## proS (Proline--tRNA ligase) in Bacillus subtilis

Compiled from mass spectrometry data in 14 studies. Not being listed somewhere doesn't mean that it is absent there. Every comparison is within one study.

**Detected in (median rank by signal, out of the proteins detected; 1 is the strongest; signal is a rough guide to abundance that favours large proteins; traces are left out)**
* spores and germinating cells | #160 of 1500 (1 study)
* spores | #170 of 1500 (2 studies, 150 to 180)
* pellicle biofilm | #260 of 2500 (1 study)
* cultured cells | #260 of 1600 (9 studies, middle half 210 to 300)

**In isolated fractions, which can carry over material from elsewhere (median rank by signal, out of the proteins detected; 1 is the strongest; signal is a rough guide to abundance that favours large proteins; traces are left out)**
* cultured cells, soluble fraction | #200 of 1700 (1 study)
* cultured cells, cytosol | #270 of 1100 (1 study)

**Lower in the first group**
* Bacillus subtilis PY79 cells with clean deletion of rsbRA-rsbS and all other stressosome components; 3% ethanol (60 min) vs untreated, in stressosome deletion strain: 1.5x (n=3)